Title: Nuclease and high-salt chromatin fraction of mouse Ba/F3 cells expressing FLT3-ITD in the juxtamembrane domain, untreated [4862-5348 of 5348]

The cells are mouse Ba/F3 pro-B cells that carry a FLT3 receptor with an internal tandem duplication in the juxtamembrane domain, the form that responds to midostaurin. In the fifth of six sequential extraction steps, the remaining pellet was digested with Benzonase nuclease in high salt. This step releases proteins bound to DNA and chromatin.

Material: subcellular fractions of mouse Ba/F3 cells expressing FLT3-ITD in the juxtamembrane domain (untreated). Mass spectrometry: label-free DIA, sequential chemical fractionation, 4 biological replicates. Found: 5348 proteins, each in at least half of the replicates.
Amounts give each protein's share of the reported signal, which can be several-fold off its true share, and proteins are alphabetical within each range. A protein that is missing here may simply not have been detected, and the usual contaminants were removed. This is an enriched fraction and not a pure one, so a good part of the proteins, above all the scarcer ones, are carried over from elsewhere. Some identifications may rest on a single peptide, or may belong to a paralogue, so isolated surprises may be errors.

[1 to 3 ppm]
1700017B05Rik
9430015G10Rik
Aasdhppt — known location: cytoplasm and cytosol
Abcc3 — known location: basolateral cell membrane and basal cell membrane
Abcg1 — known location: endoplasmic reticulum and Golgi
Abhd17b — known location: cell membrane and recycling endosome membrane
Abl1 — known location: cytoplasm and cytoskeleton
Adgrg3 — known location: cell membrane
Adipor2 — known location: cell membrane
Adsl
Afg1l — known location: mitochondrion
Ahsa1 — known location: cytoplasm and cytosol
Akap9 — known location: Golgi and cytoplasm
Akr1c6
Amer2 — known location: cell membrane
Ank2 — known location: cytoplasm and cytoskeleton
Ankrd6
Apobec3 — known location: cytoplasm
Arap3 — known location: cytoplasm and cell membrane
Arl10
Asns
Atg2b — known location: preautophagosomal structure membrane and lipid droplet
Atp11c — known location: cell membrane and endoplasmic reticulum
Bach1 — known location: nucleus
Bad — known location: mitochondrion and cytoplasm
Bap18
Bicd1 — known location: Golgi
Bloc1s6 — known location: cytoplasm and membrane
Bola3 — known location: mitochondrion
Bsdc1
Cab39 — known location: cytoplasm
Camsap2 — known location: cytoplasm and cytoskeleton
Capn2 — known location: cytoplasm and cell membrane
Carm1 — known location: nucleus and cytoplasm
Casp2
Cbfa2t2 — known location: nucleus
Ccdc25 — known location: cell membrane and endomembrane system
Ccdc28a
Cdk5 — known location: nucleus and cytoplasm
Cdkn1a — known location: cytoplasm and nucleus
Cdkn1b — known location: nucleus and cytoplasm
Cebpg — known location: nucleus
Cenpm — known location: nucleus and cytoplasm
Cep290 — known location: cytoplasm and cytoskeleton
Chmp2b — known location: cytoplasm and cytosol
Clec12a — known location: cell membrane
Clec2i — known location: cell membrane
Cln8 — known location: endoplasmic reticulum
Cnot8 — known location: cytoplasm and nucleus
Cnst — known location: cell membrane and Golgi
Cog1 — known location: Golgi
Cog2 — known location: Golgi
Cog7 — known location: Golgi
Col28a1 — known location: secreted and extracellular space
Coro7 — known location: Golgi and cytoplasmic vesicle
Crcp — known location: nucleus and cell membrane
Crlf2 — known location: cell membrane and secreted
Cst3 — known location: secreted
Ctsc — known location: lysosome
Cyb5r1 — known location: membrane
Daam1 — known location: cytoplasm and cytoskeleton
Dcaf5
Dcaf8 — known location: nucleus and cytoplasm
Dctn5 — known location: cytoplasm and cytoskeleton
Ddi2 — known location: cytoplasm and cytosol
Ddx3y — known location: cytoplasm and nucleus
Depdc5 — known location: lysosome and cytoplasm
Dgkz — known location: nucleus and cytoplasm
Dhrsx — known location: lipid droplet and secreted
Dhx57
Dipk1b — known location: endoplasmic reticulum
Dok3 — known location: cytoplasm and cell membrane
Dolk — known location: endoplasmic reticulum
Dolpp1 — known location: endoplasmic reticulum
Dop1a — known location: Golgi
E2f8 — known location: nucleus
Ell2 — known location: nucleus
Ercc5 — known location: nucleus and chromosome
Exoc8 — known location: cytoplasm and perinuclear region
Faap20 — known location: nucleus and chromosome
Fahd2a — known location: mitochondrion
Fam210b — known location: mitochondrion
Fan1 — known location: nucleus
Fancc — known location: nucleus and cytoplasm
Fance
Fancl — known location: cytoplasm and nucleus
Fars2 — known location: mitochondrion
Fastkd1 — known location: mitochondrion
Fem1b — known location: cytoplasm and nucleus
Foxn2
Foxp4 — known location: nucleus
Frk — known location: cytoplasm and nucleus
Fryl
Gemin8 — known location: nucleus and gem
Glul — known location: cytoplasm and cytosol
Gmeb1 — known location: nucleus and cytoplasm
Gmnn — known location: cytoplasm and nucleus
Gopc — known location: cytoplasm and Golgi
Gphn — known location: postsynaptic cell membrane and cell membrane
Gramd1b — known location: endoplasmic reticulum and cell membrane
Grm1 — known location: cell membrane and postsynaptic cell membrane
Gtpbp3 — known location: mitochondrion
Gxylt1 — known location: membrane
H2-M3
H2-T23 — known location: membrane
Haus3 — known location: cytoplasm and cytoskeleton
Haus4 — known location: cytoplasm and cytoskeleton
Hbp1 — known location: nucleus
Heatr5b — known location: cytoplasm and perinuclear region
Hectd4
Hist1h2ak
Homer3 — known location: cytoplasm and postsynaptic density
Hspa2 — known location: cytoplasm and cytoskeleton
Hus1 — known location: nucleus and cytoplasm
Hypk — known location: nucleus and cytoplasm
Impa1 — known location: cytoplasm
Inip — known location: nucleus
Inpp5k — known location: endoplasmic reticulum and cytoplasm
Iqsec1 — known location: cytoplasm and nucleus
Itga5 — known location: cell membrane and cell junction
Itga6 — known location: cell membrane
Itpripl2 — known location: membrane
Jdp2 — known location: nucleus
Kcnk5
Klf16 — known location: nucleus
Kptn — known location: lysosome and cell projection
Krcc1
Krit1 — known location: cytoplasm and cytoskeleton
L2hgdh — known location: mitochondrion
Lmbrd2 — known location: cell membrane
Lmo2 — known location: nucleus
Lrrc8b — known location: cell membrane and endoplasmic reticulum
Lst1 — known location: membrane
Ly9 — known location: membrane and cell membrane
Lypla2 — known location: cytoplasm
Maea — known location: cytoplasm and nucleus
Map2k7 — known location: nucleus and cytoplasm
Mapk8 — known location: cytoplasm and nucleus
Mark3 — known location: cell membrane and cell projection
Mast4 — known location: cytoplasm
Mettl18 — known location: cytoplasm and cytosol
Mgat4a — known location: Golgi and secreted
Mib1 — known location: cytoplasm and cytoskeleton
Miga1 — known location: mitochondrion
Mitd1 — known location: late endosome membrane and midbody
Mon2 — known location: early endosome membrane
Mospd3 — known location: membrane
Mroh1 — known location: lysosome
Mthfsd
Mtss1 — known location: cytoplasm and cytoskeleton
Mynn — known location: nucleus
Myo7a — known location: cytoplasm and cell cortex
Nadk2 — known location: mitochondrion
Ncf2 — known location: cytoplasm
Ndrg3
Ndst2 — known location: Golgi
Nf2 — known location: cell membrane and cell projection
Nfkb1 — known location: cytoplasm and nucleus
Nln — known location: mitochondrion and cytoplasm
Nt5c2 — known location: cytoplasm and cytosol
Ntng2 — known location: cell membrane
Nubp1 — known location: cytoplasm and nucleus
Nubp2 — known location: nucleus and cytoplasm
Nudcd2 — known location: chromosome and centromere
Ormdl1 — known location: endoplasmic reticulum
Osgepl1 — known location: mitochondrion
Otx1 — known location: nucleus
Pak4 — known location: cytoplasm
Pan3 — known location: cytoplasm and p-body
Pard3 — known location: cytoplasm and endomembrane system
Paxx — known location: nucleus and chromosome
Pcmtd1 — known location: cytoplasm and membrane
Pcnx3 — known location: membrane
Pex11a — known location: peroxisome
Pex19 — known location: cytoplasm and peroxisome
Pfdn4
Phkb — known location: cell membrane
Pik3ap1 — known location: cytoplasm and cell membrane
Pik3cd — known location: cytoplasm
Pip4k2b — known location: endoplasmic reticulum and cell membrane
Pkn1 — known location: cytoplasm and nucleus
Pla2g16
Plxdc2 — known location: membrane
Pnkd — known location: cell membrane and mitochondrion
Pof1b — known location: cell junction and tight junction
Pot1b
Ppp1r18 — known location: cytoplasm and cytoskeleton
Ppp4r3a — known location: cytoplasm and cytoskeleton
Ppp6c — known location: mitochondrion and cytoplasm
Prkacb — known location: cytoplasm and cell membrane
Psmb10 — known location: cytoplasm and nucleus
Psme4 — known location: cytoplasm and cytosol
Ptp4a2 — known location: cell membrane and early endosome
Ptpn9 — known location: cytoplasm
Pxn — known location: cytoplasm and cytoskeleton
Rab2b — known location: cell membrane and endoplasmic reticulum
Rabep1 — known location: cytoplasm and early endosome
Rad51d — known location: nucleus and chromosome
Ralbp1 — known location: cell membrane and cytoplasm
Ralgapa1 — known location: cytoplasm and nucleus
Ralgapa2 — known location: cytoplasm
Ranbp10 — known location: cytoplasm and nucleus
Rap2a — known location: midbody and cell projection
Rara — known location: nucleus and cytoplasm
Rc3h1 — known location: cytoplasm and p-body
Rex1bd
Rfxank — known location: cytoplasm and nucleus
Rgs18 — known location: cytoplasm
Rhbdf2 — known location: endoplasmic reticulum
Ric1 — known location: cytoplasm and cytosol
Rmnd5a — known location: nucleus and nucleoplasm
Rnf138 — known location: chromosome
Rnf26 — known location: endoplasmic reticulum
Rnft1 — known location: early endosome membrane
Rragc — known location: cytoplasm and nucleus
S100a4 — known location: secreted and nucleus
Scamp4 — known location: membrane
Scarb2 — known location: lysosome
Scnm1 — known location: nucleus and nucleoplasm
Scyl2 — known location: cytoplasmic vesicle and clathrin-coated vesicle
Sec61a2 — known location: endoplasmic reticulum
Senp6 — known location: nucleus
Setd3 — known location: cytoplasm and nucleus
Setdb2 — known location: nucleus and chromosome
Sgms1 — known location: Golgi
Sgta — known location: cytoplasm and nucleus
Sidt2 — known location: lysosome and cell membrane
Sirt4 — known location: mitochondrion
Ska3 — known location: cytoplasm and cytoskeleton
Skil
Slc1a3 — known location: cell membrane
Slc7a6os — known location: cytoplasm and nucleus
Slc9a3r2
Slfn5
Smad3 — known location: cytoplasm and nucleus
Smim26
Snrnp25 — known location: nucleus
Snx16 — known location: early endosome membrane and late endosome membrane
Snx20 — known location: early endosome membrane and cell membrane
Spint2 — known location: cell membrane and cytoplasm
Stat1 — known location: cytoplasm and nucleus
Swap70 — known location: cytoplasm and cell membrane
Taz
Tbc1d1 — known location: nucleus
Tbc1d10a — known location: cell projection and microvillus
Tbc1d9b — known location: membrane
Tdrd7 — known location: cytoplasm
Tgoln2 — known location: cell membrane and Golgi
Thbs1 — known location: secreted and cell surface
Tipin — known location: cytoplasm and nucleus
Tlcd1 — known location: cell membrane
Tmcc1 — known location: endoplasmic reticulum
Tmem120b — known location: nucleus
Tmem131l — known location: cell membrane and endoplasmic reticulum
Tmem219 — known location: cell membrane
Tmem259 — known location: endoplasmic reticulum
Tmem267 — known location: membrane
Tmem41a — known location: membrane
Tmem9 — known location: lysosome and late endosome membrane
Tmub2 — known location: membrane
Tnk2 — known location: cell membrane and nucleus
Tnrc6a — known location: cytoplasm and p-body
Tom1 — known location: cytoplasm and endosome membrane
Tomm40l — known location: mitochondrion
Tor1a — known location: endoplasmic reticulum and nucleus
Tor4a — known location: membrane
Traf3 — known location: cytoplasm and endosome
Traip — known location: nucleus and nucleoplasm
Trub2 — known location: mitochondrion
Tspan31 — known location: membrane
Tspan5 — known location: cell membrane
Tstd3
Ttc1
Ttc4 — known location: nucleus and nucleoplasm
Ttyh3 — known location: cell membrane
Uba6
Ubfd1
Unc119b — known location: cell projection and cilium
Usp5 — known location: cytoplasm and stress granule
Usp8 — known location: cytoplasm and nucleus
Utrn
Vcl — known location: cell membrane and cell junction
Wdr6 — known location: cytoplasm
Wdr92
Xpa — known location: nucleus
Yipf6 — known location: Golgi
Zbtb38
Zc3h3 — known location: nucleus
Zer1
Zfand1 — known location: cytoplasm and stress granule
Zfp101
Zfp317
Zfp346
Zfp735
Zfp87
Zkscan8
Znf260 — known location: nucleus
Znf271 — known location: nucleus
Znf394 — known location: nucleus
Znhit2
Zswim1
Zyg11b

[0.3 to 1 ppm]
5031439G07Rik
9930021J03Rik
Abi2 — known location: cell projection and lamellipodium
Acox3 — known location: peroxisome
Ado
Akap13 — known location: cytoplasm and cytosol
Akt2 — known location: cytoplasm and nucleus
Alg14 — known location: endoplasmic reticulum
Alkbh7 — known location: mitochondrion
Ap5z1 — known location: cytoplasm and nucleus
Arhgap28
Arhgap29
Arih2 — known location: nucleus and cytoplasm
Asap1 — known location: cytoplasm and membrane
Atp5po — known location: mitochondrion
Atp6v1d — known location: membrane and cytoplasmic vesicle
B4galt3 — known location: Golgi
Bin3 — known location: cytoplasm and cytoskeleton
Btbd9
Btf3l4
C2cd3 — known location: cytoplasm and cytoskeleton
C4b — known location: secreted and cell surface
Cc2d1b — known location: nucleus
Ccm2 — known location: cytoplasm
Cep78 — known location: cytoplasm and cytoskeleton
Cfap97
Chchd4 — known location: mitochondrion
Chek1 — known location: nucleus and chromosome
Ciao2a — known location: cytoplasm
Cinp — known location: nucleus
Clec4a4
Commd4 — known location: cytoplasm and nucleus
Ctnna1 — known location: cytoplasm and cytoskeleton
Cyb561a3 — known location: late endosome membrane and lysosome
Ddx19b
Ddx60
Def6 — known location: cytoplasm and cell membrane
Dennd3 — known location: cytoplasm
Depdc7
Dnase1l1 — known location: endoplasmic reticulum
Dtd2 — known location: cytoplasm
Dtx3 — known location: cytoplasm
Epb41l5 — known location: cytoplasm and cell junction
Fam117b
Fam177a1
Fancg — known location: nucleus
Fitm2 — known location: endoplasmic reticulum
Fos — known location: nucleus and endoplasmic reticulum
Fosb — known location: nucleus
Glmn
Gpr108 — known location: Golgi
Gpr180 — known location: membrane
H2-T24
Herpud2 — known location: membrane
Hmgcr — known location: endoplasmic reticulum and peroxisome
Ipo8 — known location: cytoplasm and nucleus
Irak3 — known location: cytoplasm and nucleus
Ireb2 — known location: cytoplasm
Itpripl1 — known location: cell membrane
Jpt2 — known location: cytoplasm and nucleus
Jrk — known location: nucleus
Kctd5 — known location: cytoplasm and cytosol
Kdelr2 — known location: endoplasmic reticulum and Golgi
Kif13b
Klc1 — known location: cell projection and growth cone
Klrb1f — known location: membrane
Lama5 — known location: secreted and extracellular space
Lgals8 — known location: cytoplasmic vesicle and cytoplasm
Ltb4r — known location: cell membrane
Lyrm9
Manbal — known location: membrane
Mar-06
Mcm9 — known location: nucleus and chromosome
Mfsd3 — known location: membrane
Mgst1 — known location: endoplasmic reticulum and mitochondrion
Mkln1 — known location: cytoplasm and cytosol
Mlx — known location: cytoplasm and nucleus
Musk — known location: postsynaptic cell membrane
Myadm — known location: membrane
Myh14
Myh7b — known location: membrane
Myl12a
Naa16
Nedd4l — known location: cytoplasm and Golgi
Nme4 — known location: mitochondrion
Npepl1
Palmd — known location: cytoplasm and cell projection
Panx1 — known location: cell membrane and endoplasmic reticulum
Parp9 — known location: cytoplasm and cytosol
Pdp1 — known location: mitochondrion
Pear1 — known location: cell membrane and cell projection
Pigm — known location: endoplasmic reticulum
Plekhh2 — known location: cytoplasm and cytoskeleton
Plpp5 — known location: cell membrane
Ppp4r2 — known location: cytoplasm and cytoskeleton
Psrc1 — known location: cytoplasm and cytoskeleton
Pus7l
Pyurf — known location: mitochondrion
R3hcc1l
Rab22a — known location: endosome membrane and cell membrane
Rabgef1 — known location: cytoplasm and early endosome
Relt — known location: cell membrane and cytoplasm
Rgcc — known location: cytoplasm and nucleus
Rmi2 — known location: nucleus
Rufy2 — known location: nucleus
Rxylt1 — known location: Golgi
Scrn3
Sdhaf1 — known location: mitochondrion
Secisbp2l
Sema4a — known location: cell membrane
Sema4b — known location: membrane
Slc1a4 — known location: membrane and melanosome
Slc25a39 — known location: mitochondrion
Slc26a2 — known location: cell membrane and apical cell membrane
Slc35c2 — known location: Golgi and endoplasmic reticulum
Slc7a6 — known location: cell membrane
Slc8a2 — known location: cell membrane and basolateral cell membrane
Smim14 — known location: endoplasmic reticulum
Sms
Sorcs1 — known location: membrane
Stat6 — known location: cytoplasm and nucleus
Stau2 — known location: cytoplasm and nucleus
Tacc3 — known location: cytoplasm and cytoskeleton
Tarbp1
Tbc1d10c
Tet2 — known location: nucleus and chromosome
Tfr2 — known location: cell membrane and cytoplasm
Thada
Tjp3 — known location: cell membrane and cell junction
TMEM229B — known location: membrane
Tmem60 — known location: membrane
Tnfrsf26 — known location: membrane
Tnfrsf9 — known location: cell membrane
Tnrc6b — known location: cytoplasm and p-body
Trappc10 — known location: Golgi
Trappc12 — known location: endoplasmic reticulum and nucleus
Trim41 — known location: cytoplasm and nucleus
Tsen34 — known location: nucleus and nucleolus
Ttc39b
Txndc9 — known location: cytoplasm and nucleus
Txnrd1 — known location: cytoplasm
Ubr2 — known location: nucleus and chromosome
Ucp2 — known location: mitochondrion
Usp30 — known location: mitochondrion
Usp6nl — known location: Golgi and cytoplasmic vesicle
Vars2 — known location: mitochondrion
Wdr24 — known location: lysosome
Wdr34
Wdr7
Zfp236
Zfp397
Zfp759
Zfp839
Zfp84

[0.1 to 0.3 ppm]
Ap5m1, AP-5 complex subunit mu-1 — known location: cytoplasm and cytosol
Bloc1s1, Biogenesis of lysosome-related organelles complex 1 subunit 1 — known location: mitochondrion and cytoplasm
Camsap1, Calmodulin-regulated spectrin-associated protein 1 — known location: cytoplasm and cytoskeleton
Cep170b, Centrosomal protein of 170 kDa protein B — known location: cytoplasm and cytoskeleton
Cpeb4, Cytoplasmic polyadenylation element-binding protein 4 — known location: cytoplasm and cell projection
Ehbp1l1, EH domain-binding protein 1-like protein 1 — known location: endosome and recycling endosome
Ercc6, DNA excision repair protein ERCC-6 — known location: nucleus and chromosome
Exo1, Exonuclease 1 — known location: nucleus
Fancb, Fanconi anemia group B protein homolog — known location: nucleus
Fyb2, FYN-binding protein 2 — known location: membrane raft
Map3k7, Mitogen-activated protein kinase kinase kinase 7 — known location: cytoplasm and cell membrane
Melk, Maternal embryonic leucine zipper kinase — known location: cell membrane
Msrb2, Methionine-R-sulfoxide reductase B2, mitochondrial — known location: mitochondrion
Mtrr, Methionine synthase reductase — known location: cytoplasm
Myct1, Myc target protein 1 — known location: nucleus
Rgs3, Regulator of G-protein signaling 3 — known location: cytoplasm and cell membrane
Rnf170, E3 ubiquitin-protein ligase RNF170 — known location: endoplasmic reticulum
Rspry1, RING finger and SPRY domain-containing protein 1 — known location: secreted
Rwdd4, RWD domain-containing protein 4
Secisbp2, Selenocysteine insertion sequence-binding protein 2 — known location: cytoplasm and nucleus
Smg7, Nonsense-mediated mRNA decay factor SMG7 — known location: cytoplasm and nucleus
Tldc1
Uhrf1bp1
Urm1, Ubiquitin-related modifier 1 — known location: cytoplasm
Zfand6, AN1-type zinc finger protein 6 — known location: cytoplasm
Zfp180

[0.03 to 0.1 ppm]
Cxcr4 — known location: cell membrane and cell junction
Nt5dc1
Rfng — known location: Golgi
Smim19 — known location: membrane
Tmem40 — known location: membrane